**PP_4213, Dipeptidase, putative, Pseudomonas putida [Q88F85]**

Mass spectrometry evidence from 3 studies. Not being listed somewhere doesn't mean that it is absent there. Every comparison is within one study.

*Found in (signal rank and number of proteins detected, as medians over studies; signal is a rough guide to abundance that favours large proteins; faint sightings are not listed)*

* cultured cells: #1100 of 2000 (2 studies, 950 to 1200)

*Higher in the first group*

* Pseudomonas putida KT2440 wild-type strain cultures | acetate vs glucose as carbon source | 6-fold (n=3)
* genome-reduced Pseudomonas putida KT2440 SEM1.4 cells grown on acetate minimal medium | gacA E197K and fabB L77P double mutant vs parental strain, both grown in 100 mM acetate | quantified only in Double mutant (n=4)

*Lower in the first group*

* Pseudomonas putida KT2440 wild-type cells carrying plasmid pTE518 | 1 g/L isoprenol vs glucose | 4.5-fold (n=2)